MOSPD1 (Motile sperm domain containing 1) in Gallus gallus

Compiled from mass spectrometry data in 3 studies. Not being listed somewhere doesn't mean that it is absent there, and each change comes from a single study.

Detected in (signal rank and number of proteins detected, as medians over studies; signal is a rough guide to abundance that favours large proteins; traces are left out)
breast muscle	#720 of 1300 (1 study)
DT40 cells	#2600 of 4100 (1 study)
brain	#4100 of 6300 (1 study)